FNDC3A Fibronectin type III domain containing 3A, Sus scrofa [A0A4X1SJP0]

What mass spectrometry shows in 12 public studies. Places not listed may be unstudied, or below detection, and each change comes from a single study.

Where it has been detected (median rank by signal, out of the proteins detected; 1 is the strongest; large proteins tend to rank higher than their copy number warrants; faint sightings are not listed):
- artery: no. 550 of 2100 (1 study)
- pancreas: no. 1100 of 6500 (2 studies)
- pituitary gland: no. 1400 of 6400 (1 study)
- liver: no. 1400 of 5600 (1 study)
- granulosa cells: no. 1400 of 3700 (2 studies, 990 to 1800)
- anterior pituitary cells: no. 1900 of 6400 (1 study)
- heart: no. 1200 of 2400 (1 study)
- endometrium: no. 2000 of 5100 (1 study)
- pancreatic ductal organoids: no. 3200 of 8300 (1 study)
- lung: no. 3000 of 6100 (1 study)